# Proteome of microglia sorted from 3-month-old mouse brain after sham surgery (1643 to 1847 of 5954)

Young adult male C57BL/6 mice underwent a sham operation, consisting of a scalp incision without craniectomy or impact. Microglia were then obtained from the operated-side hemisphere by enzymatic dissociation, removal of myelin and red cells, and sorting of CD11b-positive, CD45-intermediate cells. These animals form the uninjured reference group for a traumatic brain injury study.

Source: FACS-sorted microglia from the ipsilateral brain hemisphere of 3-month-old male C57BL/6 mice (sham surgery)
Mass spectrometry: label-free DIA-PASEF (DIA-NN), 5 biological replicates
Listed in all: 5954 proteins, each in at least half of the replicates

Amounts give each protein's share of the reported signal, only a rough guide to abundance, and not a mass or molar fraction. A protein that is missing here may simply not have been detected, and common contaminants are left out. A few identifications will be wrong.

Bid BH3-interacting domain death agonist  100 ppm
Gtf2f2 General transcription factor IIF subunit 2  100 ppm
Tbcb Tubulin-folding cofactor B  100 ppm
Slc12a2 Solute carrier family 12 member 2  100 ppm
Paf1 RNA polymerase II-associated factor 1 homolog  100 ppm
Bcl2l13 Bcl-2-like protein 13  100 ppm
Gars1 Glycine--tRNA ligase  100 ppm
Sdhd Succinate dehydrogenase [ubiquinone] cytochrome b small subunit, mitochondrial  100 ppm
Pdcd10 Programmed cell death protein 10  100 ppm
Txnrd2 Thioredoxin reductase 2, mitochondrial  100 ppm
Esyt1 Extended synaptotagmin-1  100 ppm
Por NADPH--cytochrome P450 reductase  100 ppm
Rnf114 E3 ubiquitin-protein ligase RNF114  100 ppm
Atp6v0a1 V-type proton ATPase 116 kDa subunit a 1  100 ppm
Glrx5 Glutaredoxin-related protein 5, mitochondrial  100 ppm, found in 4 of 5
Micos13 MICOS complex subunit MIC13  100 ppm, found in 4 of 5
Ppp1r9b Neurabin-2  100 ppm
Pex14 Peroxisomal membrane protein PEX14  100 ppm
Mepce 7SK snRNA methylphosphate capping enzyme  100 ppm
Glrx3 Glutaredoxin-3  100 ppm
Plp1 Myelin proteolipid protein  100 ppm
Card9 Caspase recruitment domain-containing protein 9  100 ppm
Mavs Mitochondrial antiviral-signaling protein  100 ppm
Rnmt mRNA cap guanine-N(7) methyltransferase  100 ppm
Safb Scaffold attachment factor B1  100 ppm
Ak3 GTP:AMP phosphotransferase AK3, mitochondrial  100 ppm
Cd48 CD48 antigen  100 ppm
Cdkn2aip CDKN2A-interacting protein  99 ppm
Ccdc12 Coiled-coil domain-containing protein 12  99 ppm
Ddi2 Protein DDI1 homolog 2  99 ppm
Nup85 Nuclear pore complex protein Nup85  99 ppm
Oxsr1 Serine/threonine-protein kinase OSR1  99 ppm
Ripor2 Rho family-interacting cell polarization regulator 2  99 ppm, found in 4 of 5
Eif4b Eukaryotic translation initiation factor 4B  99 ppm
Was Actin nucleation-promoting factor WAS  99 ppm
Mfge8 Lactadherin  99 ppm
Sowahc Ankyrin repeat domain-containing protein SOWAHC  99 ppm
Exosc2 Exosome complex component RRP4  99 ppm
Ppp4c Serine/threonine-protein phosphatase 4 catalytic subunit  99 ppm
Lin52 Protein lin-52 homolog  99 ppm, found in 4 of 5
Rnf14 E3 ubiquitin-protein ligase RNF14  99 ppm, found in 4 of 5
Fth1 Ferritin heavy chain  98 ppm
Stxbp1 Syntaxin-binding protein 1  98 ppm
Acad9 Complex I assembly factor ACAD9, mitochondrial  98 ppm
Mtrex Exosome RNA helicase MTR4  98 ppm
Ncf4 Neutrophil cytosol factor 4  98 ppm
Hp Haptoglobin  98 ppm
Nit1 Deaminated glutathione amidase  98 ppm
Hmg20a High mobility group protein 20A  98 ppm
Pdhx Pyruvate dehydrogenase protein X component, mitochondrial  98 ppm
Dnajc7 DnaJ homolog subfamily C member 7  98 ppm
Ncoa3 Nuclear receptor coactivator 3  98 ppm
Clpp ATP-dependent Clp protease proteolytic subunit, mitochondrial  98 ppm
Prpf3 U4/U6 small nuclear ribonucleoprotein Prp3  98 ppm
Hmgcl Hydroxymethylglutaryl-CoA lyase, mitochondrial  98 ppm
Klk5 Kallikrein c  97 ppm, found in 4 of 5
Ppp1r18 Phostensin  97 ppm
Dnttip2 Deoxynucleotidyltransferase terminal-interacting protein 2  97 ppm
Mad1l1 Mitotic spindle assembly checkpoint protein MAD1  97 ppm
Sash3 SAM and SH3 domain-containing protein 3  97 ppm
Tle3 Transducin-like enhancer protein 3  97 ppm
Rock2 Rho-associated protein kinase 2  97 ppm
Cdkn2aipnl CDKN2AIP N-terminal-like protein  97 ppm, found in 4 of 5
Dicer1 Endoribonuclease Dicer  97 ppm
Uchl3 Ubiquitin carboxyl-terminal hydrolase isozyme L3  97 ppm
Poldip3 Polymerase delta-interacting protein 3  97 ppm
Eno3 Beta-enolase  97 ppm
Rbm6 RNA binding motif protein 6  96 ppm
Smarcc1 SWI/SNF complex subunit SMARCC1  96 ppm
Prkcd Protein kinase C delta type  96 ppm
Nup88 Nuclear pore complex protein Nup88  96 ppm
Vps16 Vacuolar protein sorting-associated protein 16 homolog  96 ppm
Psip1 PC4 and SFRS1-interacting protein  96 ppm
Cbl E3 ubiquitin-protein ligase CBL  96 ppm
Chmp2b Charged multivesicular body protein 2b  96 ppm
Cops5 COP9 signalosome complex subunit 5  96 ppm
Gstm5 Glutathione S-transferase Mu 5  96 ppm
Cpsf3 Cleavage and polyadenylation specificity factor subunit 3  96 ppm
Thoc3 THO complex subunit 3  96 ppm
Endod1 Endonuclease domain-containing 1 protein  96 ppm
Arpc5l Actin-related protein 2/3 complex subunit 5-like protein  96 ppm
Ube2k Ubiquitin-conjugating enzyme E2 K  96 ppm
Dlgap4 Disks large-associated protein 4  96 ppm
Tm9sf2 Transmembrane 9 superfamily member 2  96 ppm
Irf2bp2 Interferon regulatory factor 2-binding protein 2  96 ppm
Sh3bp5 SH3 domain-binding protein 5  96 ppm, found in 4 of 5
Hba Hemoglobin subunit alpha  96 ppm
Selenof Selenoprotein F  95 ppm
Znf512 Zinc finger protein 512  95 ppm
Eif4e Eukaryotic translation initiation factor 4E  95 ppm
Yars1 Tyrosine--tRNA ligase, cytoplasmic  95 ppm
Eif4g1 Eukaryotic translation initiation factor 4 gamma 1  95 ppm
Dda1 DET1- and DDB1-associated protein 1  95 ppm
Prpsap2 Phosphoribosyl pyrophosphate synthase-associated protein 2  95 ppm
Gpd1 Glycerol-3-phosphate dehydrogenase [NAD(+)], cytoplasmic  95 ppm
Cmc1 COX assembly mitochondrial protein homolog  95 ppm
Swap70 Switch-associated protein 70  95 ppm
Man1a2 Mannosyl-oligosaccharide 1,2-alpha-mannosidase IB  95 ppm
Man2b2 Epididymis-specific alpha-mannosidase  95 ppm
Blnk B-cell linker protein  95 ppm
Ncbp1 Nuclear cap-binding protein subunit 1  95 ppm
Mafg Transcription factor MafG  95 ppm, found in 4 of 5
Slc12a9 Solute carrier family 12 member 9  94 ppm
Spag7 Sperm-associated antigen 7  94 ppm
Eif3d Eukaryotic translation initiation factor 3 subunit D  94 ppm
Acadsb Short/branched chain specific acyl-CoA dehydrogenase, mitochondrial  94 ppm
Pdxk Pyridoxal kinase  94 ppm
Sptbn1 Spectrin beta chain, non-erythrocytic 1  94 ppm
Atad1 Outer mitochondrial transmembrane helix translocase  94 ppm
Iscu Iron-sulfur cluster assembly enzyme ISCU  94 ppm
Krt8 Keratin, type II cytoskeletal 8  94 ppm
Faf2 FAS-associated factor 2  94 ppm
Hsd17b10 3-hydroxyacyl-CoA dehydrogenase type-2  94 ppm
Brcc3 Lys-63-specific deubiquitinase BRCC36  94 ppm
Slco2b1 Solute carrier organic anion transporter family member 2B1  94 ppm
Nup210 Nuclear pore membrane glycoprotein 210  94 ppm
Slc6a11 Sodium- and chloride-dependent GABA transporter 3  94 ppm
Smu1 WD40 repeat-containing protein SMU1  94 ppm
Thumpd1 THUMP domain-containing protein 1  93 ppm
Rab21 Ras-related protein Rab-21  93 ppm
Casp8 Caspase-8  93 ppm
Rcor1 REST corepressor 1  93 ppm
Supt5h Transcription elongation factor SPT5  93 ppm
Borcs5 BLOC-1-related complex subunit 5  93 ppm
Gmpr GMP reductase 1  93 ppm
Clasp2 CLIP-associating protein 2  93 ppm
Irf8 Interferon regulatory factor 8  93 ppm
Dhdh Trans-1,2-dihydrobenzene-1,2-diol dehydrogenase  93 ppm
Rtf2 Replication termination factor 2  93 ppm
Comtd1 Catechol O-methyltransferase domain-containing protein 1  93 ppm
Dkc1 H/ACA ribonucleoprotein complex subunit DKC1  93 ppm
Syk Tyrosine-protein kinase SYK  93 ppm
Arfgap2 ADP-ribosylation factor GTPase-activating protein 2  93 ppm
Septin3 Neuronal-specific septin-3  93 ppm
Copa Coatomer subunit alpha  92 ppm
Dync1li1 Cytoplasmic dynein 1 light intermediate chain 1  92 ppm
Thyn1 Thymocyte nuclear protein 1  92 ppm
Rdx Radixin  92 ppm
Cbfb Core-binding factor subunit beta  91 ppm
Rasal1 RasGAP-activating-like protein 1  91 ppm
Apoo MICOS complex subunit Mic26  91 ppm
Nup50 Nuclear pore complex protein Nup50  91 ppm
Pcna Proliferating cell nuclear antigen  91 ppm
Fhit Bis(5'-adenosyl)-triphosphatase  91 ppm
Cdc42bpb Serine/threonine-protein kinase MRCK beta  91 ppm
Map1s Microtubule-associated protein 1S  91 ppm
Fen1 Flap endonuclease 1  91 ppm
Dars1 Aspartate--tRNA ligase, cytoplasmic  91 ppm
Mogs Mannosyl-oligosaccharide glucosidase  91 ppm
Ilk Scaffold protein ILK  91 ppm
Pfdn5 Prefoldin subunit 5  91 ppm
Coro7 Coronin-7  91 ppm
Idi1 Isopentenyl-diphosphate Delta-isomerase 1  91 ppm
Ctnnbl1 Beta-catenin-like protein 1  91 ppm
Leo1 RNA polymerase-associated protein LEO1  90 ppm
Ethe1 Persulfide dioxygenase ETHE1, mitochondrial  90 ppm
Msrb2 Methionine-R-sulfoxide reductase B2, mitochondrial  90 ppm
Nup205 Nucleoporin 205  90 ppm
Phf23 PHD finger protein 23  90 ppm, found in 4 of 5
Papss1 Bifunctional 3'-phosphoadenosine 5'-phosphosulfate synthase 1  90 ppm
F13a1 Coagulation factor XIII A chain  90 ppm
Nup107 Nuclear pore complex protein Nup107  90 ppm
Nup43 Nucleoporin Nup43  90 ppm
Klc1 Kinesin light chain 1  90 ppm
Ckap5 Cytoskeleton-associated protein 5  90 ppm
Sfxn1 Sideroflexin-1  90 ppm
Samm50 Sorting and assembly machinery component 50 homolog  90 ppm
Polr2a DNA-directed RNA polymerase II subunit RPB1  90 ppm
Nfia Nuclear factor 1 A-type  89 ppm
Pepd Xaa-Pro dipeptidase  89 ppm
Psmd3 26S proteasome non-ATPase regulatory subunit 3  89 ppm
Plbd2 Putative phospholipase B-like 2  89 ppm
Acyp1 Acylphosphatase-1  89 ppm, found in 4 of 5
Dctn1 Dynactin subunit 1  89 ppm
Arrb2 Beta-arrestin-2  89 ppm
Eif5 Eukaryotic translation initiation factor 5  89 ppm
Eif3e Eukaryotic translation initiation factor 3 subunit E  89 ppm
Terf2ip Telomeric repeat-binding factor 2-interacting protein 1  89 ppm
Gtf2b Transcription initiation factor IIB  89 ppm
Nenf Neudesin  89 ppm
Clip1 CAP-Gly domain-containing linker protein 1  89 ppm
Prorsd1 Prolyl-tRNA synthetase associated domain-containing protein 1  89 ppm
Trim47 E3 ubiquitin-protein ligase TRIM47  89 ppm
Gusb Beta-glucuronidase  89 ppm
Hdgfl2 Hepatoma-derived growth factor-related protein 2  88 ppm
Cmtm7 CKLF-like MARVEL transmembrane domain-containing protein 7  88 ppm
Mtx2 Metaxin-2  88 ppm
Timm50 Mitochondrial import inner membrane translocase subunit TIM50  88 ppm
Fhod1 FH1/FH2 domain-containing protein 1  88 ppm
Crtc1 CREB-regulated transcription coactivator 1  88 ppm, found in 4 of 5
Mff Mitochondrial fission factor  88 ppm
Commd4 COMM domain-containing protein 4  88 ppm
Vasp Vasodilator-stimulated phosphoprotein  88 ppm
Trnt1 CCA tRNA nucleotidyltransferase 1, mitochondrial  88 ppm
Npepl1 Probable aminopeptidase NPEPL1  88 ppm
Exosc4 Exosome complex component RRP41  88 ppm
Ctnnd1 Catenin delta-1  88 ppm
Wtap Pre-mRNA-splicing regulator WTAP  88 ppm
Dbt Lipoamide acyltransferase component of branched-chain alpha-keto acid dehydrogenase complex, mitochondrial  87 ppm
Letm1 Mitochondrial proton/calcium exchanger protein  87 ppm
Tomm40 Mitochondrial import receptor subunit TOM40 homolog  87 ppm
Nfyb Nuclear transcription factor Y subunit beta  87 ppm
Lin7c Protein lin-7 homolog C  87 ppm
Irf5 Interferon regulatory factor 5  87 ppm
Pin1 Peptidyl-prolyl cis-trans isomerase NIMA-interacting 1  87 ppm